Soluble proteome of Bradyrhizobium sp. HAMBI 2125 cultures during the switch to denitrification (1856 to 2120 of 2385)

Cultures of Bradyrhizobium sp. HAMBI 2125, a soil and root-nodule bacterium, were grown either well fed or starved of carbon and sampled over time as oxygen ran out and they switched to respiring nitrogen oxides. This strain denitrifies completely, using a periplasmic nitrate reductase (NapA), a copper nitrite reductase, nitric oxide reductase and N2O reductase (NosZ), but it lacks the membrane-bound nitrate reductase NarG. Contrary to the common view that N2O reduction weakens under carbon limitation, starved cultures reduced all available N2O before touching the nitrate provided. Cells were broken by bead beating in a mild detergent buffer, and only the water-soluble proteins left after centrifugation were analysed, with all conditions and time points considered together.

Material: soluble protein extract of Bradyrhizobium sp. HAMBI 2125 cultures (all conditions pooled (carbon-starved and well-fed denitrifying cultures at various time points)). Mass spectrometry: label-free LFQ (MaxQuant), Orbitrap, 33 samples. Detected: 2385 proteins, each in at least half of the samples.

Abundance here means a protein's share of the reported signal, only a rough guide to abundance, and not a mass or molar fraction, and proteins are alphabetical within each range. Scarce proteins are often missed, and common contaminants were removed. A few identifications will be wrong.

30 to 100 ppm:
376.73.peg.1011_1 (Type cbb3 cytochrome oxidase biogenesis protein CcoI); 376.73.peg.1026_1 (Amylo-alpha-1,6-glucosidase); 376.73.peg.1197_1 (Uncharacterized protein ImpB); 376.73.peg.1224_1 (Ribitol 2-dehydrogenase (EC 1.1.1.56)); 376.73.peg.1255_1 (Possible hypoxanthine oxidase XdhD (EC 1.-.-.-)); 376.73.peg.1300_1 (hypothetical protein); 376.73.peg.1303_1 (hypothetical protein); 376.73.peg.1445_1 (transcriptional regulator); 376.73.peg.1497_1 (Transcriptional regulatory protein); 376.73.peg.1499_1 (Acylphosphate phosphohydrolase (EC 3.6.1.7), putative); 376.73.peg.1510_1 (L-idonate 5-dehydrogenase (EC 1.1.1.264)); 376.73.peg.1553_1 (hypothetical protein).
376.73.peg.1619_1 (hypothetical protein); 376.73.peg.1622_1 (Putative dehydrogenase); 376.73.peg.1623_1 (Enoyl-CoA hydratase (EC 4.2.1.17)); 376.73.peg.1629_1 (hypothetical protein); 376.73.peg.1634_1 (hypothetical protein); 376.73.peg.165_1 (hypothetical protein); 376.73.peg.1718_1 (ABC transporter, substrate-binding protein (cluster 5, nickel/peptides/opines)); 376.73.peg.1740_1 (D-xylose transport ATP-binding protein XylG); 376.73.peg.1749_1 (hypothetical protein); 376.73.peg.1789_1 (Dehydrogenase); 376.73.peg.1790_1 (hypothetical protein); 376.73.peg.1807_1 (hypothetical protein).
376.73.peg.1809_1 (hypothetical protein); 376.73.peg.1816_1 (N,N-diacetyllegionaminic acid synthase (EC 2.5.1.101)); 376.73.peg.1821_1 (hypothetical protein); 376.73.peg.1824_1 (hypothetical protein); 376.73.peg.1857_1 (ABC transporter, ATP-binding protein 2 (cluster 4, leucine/isoleucine/valine/benzoate)); 376.73.peg.1860_1 (hypothetical protein); 376.73.peg.1876_1 (Lipopolysaccharide core biosynthesis mannosyltransferase WadC); 376.73.peg.188_1 (hypothetical protein); 376.73.peg.1955_1 (hypothetical protein); 376.73.peg.1985_1 (L-carnitine dehydratase/bile acid-inducible protein F); 376.73.peg.1997_1 (Single-stranded-DNA-specific exonuclease RecJ); 376.73.peg.1999_1 (Ribulose-5-phosphate 4-epimerase and related epimerases and aldolases).
376.73.peg.2010_1 (Translation elongation factor P Lys34--(R)-beta-lysine ligase); 376.73.peg.2045_1 (FIG007785: exported protein); 376.73.peg.204_1 (hypothetical protein); 376.73.peg.2088_1 (Trehalose-6-phosphate hydrolase (EC 3.2.1.93)); 376.73.peg.2125_1 (Acyl--CoA ligase); 376.73.peg.2133_1 (probable polysaccharide export protein); 376.73.peg.213_1 (hypothetical protein); 376.73.peg.2213_1 (hypothetical protein); 376.73.peg.2230_1 (beta-glucosidase (EC 3.2.1.21)); 376.73.peg.2236_1 (hypothetical protein); 376.73.peg.2277_1 (Hydroxymethylpyrimidine ABC transporter, substrate-binding component); 376.73.peg.2336_1 (2-oxoglutarate/2-oxoacid ferredoxin oxidoreductase, gamma subunit (EC 1.2.7.-) / 2-oxoglutarate/2-oxoacid ferredoxin oxidoreductase, alpha subunit (EC 1.2.7.-)).
376.73.peg.2346_1 (hypothetical protein); 376.73.peg.2356_1 (hypothetical protein); 376.73.peg.2363_1 (Malto-oligosyltrehalose trehalohydrolase (EC 3.2.1.141)); 376.73.peg.2385_1 (Similar to citrate lyase beta subunit); 376.73.peg.243_1 (L-2,4-diaminobutyric acid transaminase DoeD (EC 2.6.1.-)); 376.73.peg.2464_1 (Ornithine aminotransferase (EC 2.6.1.13)); 376.73.peg.2465_1 (Putative cytochrome P450 hydroxylase); 376.73.peg.2491_1 (Cytochrome P450 102A3 (EC 1.14.14.1) / NADPH--cytochrome P450 reductase (EC 1.6.2.4)); 376.73.peg.2515_1 (Putative cytochrome P450 hydroxylase); 376.73.peg.258_1 (hypothetical protein); 376.73.peg.2593_1 (Enoyl-[acyl-carrier-protein] reductase); 376.73.peg.2654_1 (Cytochrome c4).
376.73.peg.2676_1 (Multidrug efflux system MdtABC-TolC, membrane fusion component MdtA); 376.73.peg.2685_1 (L-amino acid ABC transporter (Glu/Asp/His/...), ATP-binding protein AapP); 376.73.peg.2695_1 (hypothetical protein); 376.73.peg.2708_1 (hypothetical protein); 376.73.peg.2726_1 (Acyl-CoA hydrolase (EC 3.1.2.20)); 376.73.peg.2816_1 (Indoleacetamide hydrolase (EC 3.5.1.-)); 376.73.peg.2828_1 (Benzoylformate decarboxylase (EC 4.1.1.7)); 376.73.peg.2832_1 (Oxidoreductase); 376.73.peg.2837_1 (Type II/IV secretion system ATPase TadZ/CpaE, associated with Flp pilus assembly); 376.73.peg.2852_1 (Urea ABC transporter, substrate binding protein UrtA); 376.73.peg.2877_1 (Sulfate adenylyltransferase subunit 1 (EC 2.7.7.4) / Adenylylsulfate kinase (EC 2.7.1.25)); 376.73.peg.2882_1 (Oxidoreductase probably involved in sulfite reduction).
376.73.peg.2884_1 (Sulfate and thiosulfate binding protein CysP); 376.73.peg.2917_1 (Acyl-CoA dehydrogenase); 376.73.peg.2919_1 (Putative oxidoreductase); 376.73.peg.2960_1 (Protein containing domains DUF404, DUF407); 376.73.peg.2964_1 (hypothetical protein); 376.73.peg.3029_1 (Glutathione S-transferase (EC 2.5.1.18)); 376.73.peg.3039_1 (ABC transporter, substrate-binding protein (cluster 5, nickel/peptides/opines)); 376.73.peg.3068_1 (Cyanate hydratase (EC 4.2.1.104)); 376.73.peg.3097_1 (Putative 2,4-dihydroxyhept-2-ene-1,7-dioic acid aldolase); 376.73.peg.3134_1 (Ribosomal protein L3 N(5)-glutamine methyltransferase (EC 2.1.1.298)); 376.73.peg.3162_1 (SAM-dependent methyltransferase, MidA); 376.73.peg.3165_1 (FIG018229: hypothetical protein).
376.73.peg.3183_1 (Excinuclease ABC subunit B); 376.73.peg.3262_1 (hypothetical protein); 376.73.peg.3309_1 (Cytochrome c oxidase polypeptide III (EC 1.9.3.1)); 376.73.peg.3389_1 (Glutathione S-transferase (EC 2.5.1.18)); 376.73.peg.3479_1 (Ribonucleotide reductase transcriptional regulator NrdR); 376.73.peg.3488_1 (Ubiquinol-cytochrome C chaperone); 376.73.peg.3501_1 (Transcriptional regulator, MarR family); 376.73.peg.3555_1 (hypothetical protein); 376.73.peg.3568_1 (LPS-assembly protein LptD @ Organic solvent tolerance protein precursor); 376.73.peg.3619_1 (Type I secretion outer membrane protein, TolC family); 376.73.peg.3635_1 (Oxidoreductase, GMC family); 376.73.peg.3662_1 (Sulfur oxidation protein SoxB).
376.73.peg.366_1 (RNA polymerase sigma-54 factor RpoN); 376.73.peg.3734_1 (TRAP transporter solute receptor, TAXI family precursor, unknown substrate 2); 376.73.peg.3760_1 (HlyD-like membrane fusion protein YhiI); 376.73.peg.3775_1 (MBL-fold metallo-hydrolase superfamily); 376.73.peg.3788_1 (Enoyl-CoA hydratase (EC 4.2.1.17)); 376.73.peg.3829_1 (Tripartite tricarboxylate transporter TctC family); 376.73.peg.3843_1 (Type II/IV secretion system ATP hydrolase TadA/VirB11/CpaF, TadA subfamily); 376.73.peg.3862_1 (5-methyltetrahydrofolate--homocysteine methyltransferase (EC 2.1.1.13)); 376.73.peg.3864_1 (Glutathione S-transferase, unnamed subgroup 2 (EC 2.5.1.18)); 376.73.peg.3871_1 (Long-chain-fatty-acid--CoA ligase (EC 6.2.1.3)); 376.73.peg.3894_1 (3-hydroxyisobutyrate dehydrogenase family protein); 376.73.peg.3993_1 (hypothetical protein).
376.73.peg.3997_1 (ABC transporter, substrate-binding protein (cluster 3, basic aa/glutamine/opines)); 376.73.peg.4008_1 (Isoquinoline 1-oxidoreductase beta subunit (EC 1.3.99.16)); 376.73.peg.4026_1 (hypothetical protein); 376.73.peg.4043_1 (BUG/TctC family periplasmic protein); 376.73.peg.4054_1 (hypothetical protein); 376.73.peg.4065_1 (D-mannonate oxidoreductase (EC 1.1.1.57)); 376.73.peg.4066_1 (Alternative dihydrofolate reductase 3); 376.73.peg.4163_1 (Two-component transcriptional response regulator, LuxR family); 376.73.peg.4178_1 (Putative oxidoreductase); 376.73.peg.4199_1 (Benzoate--CoA ligase (EC 6.2.1.25)); 376.73.peg.4221_1 (Quinate/shikimate 5-dehydrogenase I delta (EC 1.1.1.25)); 376.73.peg.4227_1 (probable oxidoreductase protein).
376.73.peg.4228_1 (4-hydroxyphenylpyruvate dioxygenase (EC 1.13.11.27)); 376.73.peg.4242_1 (hypothetical protein); 376.73.peg.4256_1 (Putative dehydrogenase); 376.73.peg.4259_1 (hypothetical protein); 376.73.peg.4267_1 (Proline dehydrogenase (EC 1.5.5.2) / Delta-1-pyrroline-5-carboxylate dehydrogenase (EC 1.2.1.88)); 376.73.peg.4270_1 (Maleylacetoacetate isomerase (EC 5.2.1.2) / Glutathione S-transferase); 376.73.peg.4322_1 (Putative RNA polymerase sigma factor); 376.73.peg.4361_1 (Zinc ABC transporter, substrate-binding protein ZnuA); 376.73.peg.4389_1 (Dihydrofolate reductase (EC 1.5.1.3)); 376.73.peg.4424_1 (Adenylate cyclase (EC 4.6.1.1) / Guanylate cyclase (EC 4.6.1.2)); 376.73.peg.4430_1 (hypothetical protein); 376.73.peg.4437_1 (Transcriptional regulator, AcrR family).
376.73.peg.4456_1 (BUG/TctC family periplasmic protein); 376.73.peg.4457_1 (hypothetical protein); 376.73.peg.4519_1 (gluconolactonase family protein); 376.73.peg.4526_1 (Nitric-oxide reductase subunit C (EC 1.7.99.7)); 376.73.peg.4536_1 (Various polyols ABC transporter, ATP-binding protein); 376.73.peg.4551_1 (Adenylate cyclase (EC 4.6.1.1)); 376.73.peg.4580_1 (Putative oxidoreductase); 376.73.peg.4615_1 (FIG056333: sensor); 376.73.peg.4619_1 (FIG041266: ATP-dependent nuclease subunit B); 376.73.peg.4632_1 (Cysteine desulfurase (EC 2.8.1.7)); 376.73.peg.4651_1 (Multimodular transpeptidase-transglycosylase (EC 2.4.1.129) (EC 3.4.-.-)); 376.73.peg.4711_1 (Transcriptional regulatory protein).
376.73.peg.4737_1 (Transketolase, C-terminal section (EC 2.2.1.1)); 376.73.peg.4812_1 (hypothetical protein); 376.73.peg.4844_1 (ADP-L-glycero-D-manno-heptose-6-epimerase (EC 5.1.3.20)); 376.73.peg.4864_1 (hypothetical protein); 376.73.peg.4879_1 (Dihydroxy-acid dehydratase (EC 4.2.1.9)); 376.73.peg.4885_1 (hypothetical protein); 376.73.peg.4906_1 (Creatinine amidohydrolase (EC 3.5.2.10)); 376.73.peg.4911_1 (hypothetical protein); 376.73.peg.4920_1 (Molybdenum ABC transporter ATP-binding protein ModC); 376.73.peg.4930_1 (D-glycerate 2-kinase (EC 2.7.1.165)); 376.73.peg.4935_1 (ABC transporter, ATP-binding protein 2 (cluster 4, leucine/isoleucine/valine/benzoate)); 376.73.peg.494_1 (Bll0419 protein).
376.73.peg.4960_1 (1,2-epoxyphenylacetyl-CoA isomerase (EC 5.3.3.18)); 376.73.peg.4975_1 (Molybdopterin molybdenumtransferase (EC 2.10.1.1)); 376.73.peg.4986_1 (Cyclic pyranopterin monophosphate synthase accessory protein); 376.73.peg.5043_1 (Aldo/keto reductase, SMc04056 family); 376.73.peg.5073_1 (3-to-5 exoribonuclease RNase R); 376.73.peg.5080_1 (Rossmann fold nucleotide-binding protein Smf possibly involved in DNA uptake); 376.73.peg.5164_1 (hypothetical protein); 376.73.peg.5169_1 (Nitrous oxide reductase maturation protein NosF (ATPase)); 376.73.peg.5182_1 (Uncharacterized metal-dependent hydrolase YcfH); 376.73.peg.5207_1 (Two-component transcriptional response regulator, LuxR family); 376.73.peg.525_1 (hypothetical protein); 376.73.peg.5272_1 (Heat shock protein 60 family chaperone GroEL).
376.73.peg.5287_1 (Dihydrolipoamide dehydrogenase of branched-chain alpha-keto acid dehydrogenase (EC 1.8.1.4)); 376.73.peg.5313_1 (Metallo-beta-lactamase superfamily protein PA0057); 376.73.peg.5326_1 (Ferrichrome-iron receptor); 376.73.peg.5350_1 (5-methylthioribose kinase (EC 2.7.1.100)); 376.73.peg.5366_1 (ABC transporter, permease protein); 376.73.peg.5420_1 (hypothetical protein); 376.73.peg.5479_1 (Protoporphyrinogen IX oxidase, novel form, HemJ (EC 1.3.-.-)); 376.73.peg.5503_1 (hypothetical protein); 376.73.peg.5565_1 (Acetyltransferase); 376.73.peg.5617_1 (BUG/TctC family periplasmic protein); 376.73.peg.5637_1 (Epoxide hydrolase (EC 3.3.2.9)); 376.73.peg.5705_1 (Acetyltransferase).
376.73.peg.5743_1 (probable 1,4-butanediol diacrylate esterase); 376.73.peg.5753_1 (PTS system permease (IIAMan), nitrogen regulatory IIA protein); 376.73.peg.5776_1 (Ribonuclease III (EC 3.1.26.3)); 376.73.peg.5780_1 (Guanosine-3,5-bis(diphosphate) 3-pyrophosphohydrolase (EC 3.1.7.2) / GTP pyrophosphokinase (EC 2.7.6.5), (p)ppGpp synthetase II); 376.73.peg.5789_1 (Cyclohexanone monooxygenase (EC 1.14.13.22)); 376.73.peg.5802_1 (hypothetical protein); 376.73.peg.5907_1 (Acetolactate synthase large subunit homolog); 376.73.peg.5921_1 (hypothetical protein); 376.73.peg.5971_1 (Polyvinyl-alcohol dehydrogenase, PQQ-dependent (EC 1.1.2.6)); 376.73.peg.6000_1 (Isovaleryl-CoA dehydrogenase (EC 1.3.8.4)); 376.73.peg.6020_1 (7-cyano-7-deazaguanine synthase (EC 6.3.4.20)); 376.73.peg.6069_1 (hypothetical protein).
376.73.peg.6083_1 (Phosphoglycolate phosphatase (EC 3.1.3.18)); 376.73.peg.6089_1 (Two-component transcriptional response regulator, LuxR family); 376.73.peg.6105_1 (Beta-carotene ketolase); 376.73.peg.6117_1 (hypothetical protein); 376.73.peg.6156_1 (Histidine ABC transporter, ATP-binding protein HisP (TC 3.A.1.3.1)); 376.73.peg.6185_1 (Type I secretion system ATPase); 376.73.peg.6188_1; 376.73.peg.6213_1 (Aminobutyraldehyde dehydrogenase (EC 1.2.1.19)); 376.73.peg.6244_1 (hypothetical protein); 376.73.peg.6315_1 (Glucokinase (EC 2.7.1.2)); 376.73.peg.6318_1 (Two-component transcriptional response regulator, LuxR family); 376.73.peg.6555_1 (ABC transporter, substrate-binding protein (cluster 1, maltose/g3p/polyamine/iron)).
376.73.peg.6585_1 (hypothetical protein); 376.73.peg.6620_1 (3-carboxy-cis,cis-muconate cycloisomerase (EC 5.5.1.2)); 376.73.peg.6631_1 (Two-component system sensor histidine kinase/response regulator hybrid); 376.73.peg.6689_1 (hypothetical protein); 376.73.peg.6711_1 (vWFA-like protein with metal ion dependent adhesion motif (MIDAS)); 376.73.peg.683_1 (hypothetical protein); 376.73.peg.6868_1 (Putative dioxygenase); 376.73.peg.6935_1 (Sulfopyruvate decarboxylase - alpha subunit (EC 4.1.1.79)); 376.73.peg.6942_1 (Adenine deaminase (EC 3.5.4.2)); 376.73.peg.698_1 (hypothetical protein); 376.73.peg.6992_1 (GDP-mannose mannosyl hydrolase); 376.73.peg.7026_1 (hypothetical protein).
376.73.peg.7069_1 (Glutathione S-transferase family protein); 376.73.peg.7103_1 (hypothetical protein); 376.73.peg.7130_1 (D-amino acid dehydrogenase (EC 1.4.99.6)); 376.73.peg.7133_1 (N-methyltransferase); 376.73.peg.7171_1 (Apolipoprotein N-acyltransferase / Copper homeostasis protein CutE); 376.73.peg.7183_1 (hypothetical protein); 376.73.peg.7218_1 (Tryptophan 2,3-dioxygenase (EC 1.13.11.11)); 376.73.peg.722_1 (3-methylmercaptopropionyl-CoA ligase (EC 6.2.1.44) of DmdB2 type); 376.73.peg.7281_1 (RNA polymerase sigma-70 factor); 376.73.peg.7316_1 (Molybdopterin molybdenumtransferase (EC 2.10.1.1)); 376.73.peg.732_1 (hypothetical protein); 376.73.peg.7385_1 (hypothetical protein, not 6-phosphogluconolactonase).
376.73.peg.7453_1 (hypothetical protein); 376.73.peg.7490_1 (Pyruvate kinase (EC 2.7.1.40)); 376.73.peg.7533_1 (Co2 transporter containing CBS domains); 376.73.peg.7534_1 (Cell division protein BolA); 376.73.peg.7540_1 (Ligand-binding SRPBCC domain protein family); 376.73.peg.7550_1 (Glycolate dehydrogenase (EC 1.1.99.14), iron-sulfur subunit GlcF); 376.73.peg.7554_1 (Efflux ABC transporter, permease/ATP-binding protein); 376.73.peg.7568_1 (Gluconolactonase (EC 3.1.1.17)); 376.73.peg.7575_1 (Methionyl-tRNA formyltransferase (EC 2.1.2.9)); 376.73.peg.7600_1 (DNA repair protein RadA); 376.73.peg.7621_1 (Multicopper oxidase); 376.73.peg.7656_1 (hypothetical protein).
376.73.peg.7687_1 (Alkylhydroperoxidase AhpD domain protein); 376.73.peg.7863_1 (Pyridoxal kinase (EC 2.7.1.35)); 376.73.peg.7873_1 (hypothetical protein); 376.73.peg.7902_1 (16S rRNA (uracil(1498)-N(3))-methyltransferase (EC 2.1.1.193)); 376.73.peg.7945_1 (Flagellar system sigma 54-dependent response regulator FlbD); 376.73.peg.7986_1 (Methyl-accepting chemotaxis sensor/transducer protein); 376.73.peg.8013_1 (O-acetylhomoserine sulfhydrylase (EC 2.5.1.49) / O-succinylhomoserine sulfhydrylase (EC 2.5.1.48)); 376.73.peg.8016_1 (DNA mismatch repair protein MutS); 376.73.peg.8039_1 (Aminotransferase, DegT/DnrJ/EryC1/StrS family); 376.73.peg.8047_1 (L-fuco-beta-pyranose dehydrogenase (EC 1.1.1.122)); 376.73.peg.8048_1 (L-fuconolactone hydrolase); 376.73.peg.8144_1 (Replicative DNA helicase (DnaB) (EC 3.6.4.12)).
376.73.peg.8158_1 (hypothetical protein); 376.73.peg.8178_1 (Sulfur carrier protein FdhD); 376.73.peg.8181_1 (Molybdopterin molybdenumtransferase (EC 2.10.1.1) / Periplasmic molybdate-binding domain); 376.73.peg.8198_1 (hypothetical protein); 376.73.peg.8235_1 (putative amidase); 376.73.peg.8269_1 (Uroporphyrinogen-III synthase (EC 4.2.1.75)); 376.73.peg.8275_1 (DNA repair protein RecN); 376.73.peg.8308_1 (Glycolate dehydrogenase (EC 1.1.99.14), FAD-binding subunit GlcE); 376.73.peg.8404_1 (hypothetical protein); 376.73.peg.8443_1 (hypothetical protein); 376.73.peg.8448_1 (Signal transduction histidine kinase CheA / CheY-like domain); 376.73.peg.8465_1 (TPR repeat, SEL1 subfamily).
376.73.peg.8531_1 (Peptidase C14, caspase catalytic subunit p20 precursor).